## Mus musculus Slc5a3 Sodium/myo-inositol cotransporter

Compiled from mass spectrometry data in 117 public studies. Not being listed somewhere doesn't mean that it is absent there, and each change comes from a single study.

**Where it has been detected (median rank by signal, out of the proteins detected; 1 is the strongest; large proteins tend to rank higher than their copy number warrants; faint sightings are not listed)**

- cortical astrocytes  rank 560 of 6500 (1 study)
- ML-1 cells  rank 1900 of 7000 (1 study)
- primary myoblasts  rank 1600 of 4100 (1 study)
- NCU10K cells  rank 1500 of 3600 (1 study)
- pulmonary artery smooth muscle cells  rank 1300 of 2200 (1 study)
- lymph node fibroblastic reticular cells  rank 1500 of 2800 (1 study)
- spinal cord stem cell cultures  rank 2800 of 7700 (1 study)
- 3T3-L1 adipocytes  rank 1800 of 3000 (1 study)
- muscle  rank 2000 of 3500 (1 study)
- GT1-7 cells  rank 2100 of 3700 (1 study)
- spinal cord neural stem cells  rank 2600 of 5400 (1 study)
- glomerulus  rank 2300 of 4100 (2 studies, 1800 to 2800)
- NSC-34 cells  rank 2900 of 6300 (1 study)
- gonadal white adipocytes  rank 3200 of 7600 (1 study)
- kidney  rank 2800 of 5500 (16 studies, middle half 2200 to 3100)
- hypothalamus  rank 3200 of 7100 (2 studies, 2700 to 3600)
- muscle stem cells  rank 3100 of 6900 (1 study)
- N9 microglia  rank 3100 of 6300 (1 study)
- RAW264.7 cells  rank 2800 of 5300 (3 studies, 2700 to 3100)
- CLU177 cells  rank 2500 of 4100 (1 study)
- cortico-hippocampal neurons  rank 2400 of 3800 (1 study)
- brain endothelial cells  rank 2900 of 4900 (4 studies, 1900 to 3300)
- colon  rank 3900 of 8800 (3 studies, 1900 to 5900)
- LLC cells  rank 3100 of 5500 (1 study)
- cortex  rank 3500 of 6700 (1 study)
- embryonic fibroblasts  rank 3500 of 6800 (14 studies, middle half 2600 to 4100)
- colon epithelial cells  rank 3800 of 7300 (2 studies, 3500 to 4000)
- calvarial osteoblasts  rank 3100 of 4800 (1 study)
- colon epithelium (Mus musculus with Citrobacter rodentium)  rank 3600 of 6300 (1 study)
- NIH-3T3 cells  rank 3400 of 5700 (5 studies, 2500 to 3900)
- E0771 cells  rank 3500 of 6000 (1 study)
- fibroblasts  rank 4200 of 7900 (1 study)
- kidney glomerulus  rank 4400 of 8800 (1 study)
- bone marrow-derived macrophages  rank 4200 of 7800 (1 study)
- C2C12 cells  rank 4100 of 7200 (1 study)
- subcutaneous adipose tissue  rank 4500 of 8700 (1 study)
- hippocampal neurons  rank 4200 of 7300 (2 studies, 3000 to 5400)
- cerebellum  rank 4100 of 7000 (2 studies, 3800 to 4500)
- lung fibroblasts  rank 4200 of 7100 (1 study)
- hippocampus  rank 4400 of 7600 (2 studies, 3000 to 5900)
- brown adipose tissue  rank 4300 of 7000 (2 studies, 3300 to 5300)
- intestinal epithelial cells  rank 4400 of 7300 (1 study)
- brain  rank 4500 of 7400 (9 studies, middle half 3200 to 4900)
- CD8+ T cells  rank 4700 of 7700 (1 study)
- kidney tubules  rank 4400 of 6600 (1 study)
- striatum  rank 5000 of 8300 (2 studies)
- liver  rank 5600 of 11000 (1 study)
- tenocytes  rank 4300 of 6200 (1 study)
- visceral adipose tissue  rank 5200 of 8700 (1 study)
- hepatoma cells  rank 5400 of 8600 (1 study)
- podocytes  rank 5000 of 7400 (1 study)
- forebrain  rank 5100 of 7600 (1 study)
- thalamus  rank 5600 of 8800 (1 study)
- dorsal root ganglion  rank 5400 of 7900 (3 studies, 3300 to 5700)
- cerebral cortex  rank 6000 of 8600 (1 study)
- glomeruli  rank 6500 of 9700 (1 study)

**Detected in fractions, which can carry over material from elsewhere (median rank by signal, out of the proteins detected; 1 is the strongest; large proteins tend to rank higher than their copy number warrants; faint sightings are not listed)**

- 4T1 cells, big extracellular vesicles  rank 110 of 620 (1 study)
- M1 myeloid leukemia cells, cell surface  rank 140 of 800 (1 study)
- brain endothelial cells, extracellular vesicles  rank 500 of 4900 (1 study)
- E0771 LM2 cells, plasma membrane  rank 470 of 3300 (1 study)
- hippocampus, P2 membrane fraction  rank 660 of 2900 (1 study)
- GT1-7 cells, light organelle pellet  rank 810 of 3500 (1 study)
- dermal microvascular endothelial cells, extracellular vesicles  rank 850 of 3300 (1 study)

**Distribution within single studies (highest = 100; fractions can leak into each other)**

- fractions of 4T1 cells: small extracellular vesicles 100, motile vesicles 40, blebbisomes 29, 2800 g pellet 26, down to large extracellular vesicles 23

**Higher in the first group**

- adenine-induced chronic kidney disease vs control diet, both vehicle-treated [tibial bone marrow of adult male C57BL/6JCrl mice]: 1.5x (n=5)
- 24 h starvation vs untreated [cultured Kras-driven mouse cancer cells (PMXS vector control line)]: 1.5x (n=3)
- CRM12 C. rodentium-attached cells (6 dpi) vs uninfected [EpCAM+ colonic epithelial cells sorted from distal colon of C57BL/6 mice]: 1.4x (n=3)
- 4 weeks vs 1 week of age [kidney of C57BL/6J mice]: 7.9x (n=10)
- 450 mOsm/l medium vs 350 mOsm/l control, both at 37 °C [quiescent primary lung fibroblasts from mice, grown to confluence in culture]: 2.5x (n=2)
- IL-4 and IL-33 vs untreated [cultured primary mouse mast cells]: 1.7x (n=4)
- IgE, IL-4 and IL-33 vs untreated [cultured primary mouse mast cells]: 1.8x (n=4)
- osmotic stress (sucrose 450 mosm/L, 24 h) vs control medium, both mock transfected [mouse embryonic fibroblast (MEF) cells]: quantified only in mock osmotic (n=5)
- osmotic stress (sucrose 450 mosm/L, 24 h) vs control medium, both Bpgm knockdown [mouse embryonic fibroblast (MEF) cells]: quantified only in siBPGM osmotic (n=5)
- Ndufs4 knockout vs non-targeting control [allograft tumors of mouse melanoma cells grown in C57BL/6 mice]: 1.5x (n=4)
- postnatal day 5 vs day 2 [oocytes isolated from mouse ovaries]: quantified only in P5 (n=6)
- postnatal day 10 vs day 5 [oocytes isolated from mouse ovaries]: 3.6x (n=6)

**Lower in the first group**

- Lactobacillus reuteri lysate vs untreated, day 2 of differentiation [3T3-L1 adipocytes differentiated in culture]: 2.3x (n=4)
- bispecific anti-sclerostin/DKK1 antibody vs vehicle, in chronic kidney disease mice [tibial bone marrow of adult male C57BL/6JCrl mice]: 2x (n=5)
- Mtch2 siRNA knockdown vs control siRNA [mitochondria isolated from immortalized mouse brown adipocytes differentiated in culture]: 1.6x (n=4)
- adenine-induced chronic kidney disease vs control diet, both vehicle-treated [tibial cortical bone of adult male C57BL/6JCrl mice with bone marrow removed]: 1.8x (n=5)
- day 3 vs day 0 of reprogramming, wild-type [mouse embryonic fibroblasts and early iPSC colonies during reprogramming with Yamanaka factors]: 2.4x (n=3)
- Ctu1 knockout vs control, both with 50 nM rapamycin [mouse EPP2 pancreatic cancer cells with doxycycline-induced Cas9]: 1.5x (n=5)
- 50 nM rapamycin (40 h) vs DMSO in Ctu1 knockout cells [mouse EPP2 pancreatic cancer cells with doxycycline-induced Cas9]: 1.5x (n=5)
- medium from Atg7 knockout adipocytes vs medium from wild type adipocytes, both on high-fat diet [medium conditioned for 24 h by gonadal white adipose tissue adipocytes from high-fat-diet-fed mice]: 3.6x (n=4)
- sepsis-associated acute kidney injury vs sepsis without kidney injury, both 24 h after LPS [kidney of adult male C57BL/6 mice]: 1.8x (n=6)
- liver-specific Uox knockout vs control [kidney of mice with hepatocyte-specific Uox deletion and control mice]: 1.7x (n=6)
- 32 °C vs 37 °C, both in 350 mOsm/l medium [quiescent primary lung fibroblasts from mice, grown to confluence in culture]: 2.2x (n=2)
- cycloheximide vs control [mouse NIH/3T3 fibroblasts]: 2.2x (n=4)
- ERK inhibitor (24 h) vs DMSO [primary myoblasts isolated from mouse gastrocnemius muscle and expanded in culture]: 49x (n=3)
- IFN-γ and LPS (24 h) vs untreated [mouse RAW264.7 macrophage cell line]: 2.1x (n=3, technical repeats)
- LPS vs untreated, in ROSA control knockout cells [RAW264.7-Dox-Cas9 mouse macrophage cells with Cas9 induced by doxycycline]: 2.5x (n=3)
- spared nerve injury vs sham surgery, 14 days after [sciatic nerve of 4-week-old male mice]: 1.6x (n=6)

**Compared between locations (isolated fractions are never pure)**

- big EVs vs small EVs [Mus musculus 4T1 cells]: 2.5x higher (n=3)
- MoVes vs small EVs [extracellular vesicles from mouse 4T1 breast cancer cells]: 2.2x lower (n=3)
- MoVes vs large EVs [extracellular vesicles from mouse 4T1 breast cancer cells]: 1.5x higher (n=3)
- dorsal spinal cord vs dorsal root ganglia [Mus musculus]: 1.6x higher (n=6)
- kidney vs brain [Mus musculus]: 1.7x higher (n=2)
- lung vs kidney [Mus musculus]: quantified only in kidney (n=3)

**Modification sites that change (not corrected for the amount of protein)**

- S559 phosphorylation (Q9JKZ2): pilocarpine-induced status epilepticus vs mock treatment, both 4 h after, diazepam given to both [hippocampus of adult male C57BL/6N mice]: 1.4x higher (n=4)
- Y565 phosphotyrosine (Q9JKZ2): Fgfr2 lacking exon 18 vs full-length Fgfr2 [mouse NMuMG mammary epithelial cells stably expressing the indicated construct]: 2.8x higher (n=3)
- Y631 phosphotyrosine (Q9JKZ2): Fgfr2 lacking exon 18 vs full-length Fgfr2 [mouse NMuMG mammary epithelial cells stably expressing the indicated construct]: 3.8x higher (n=3)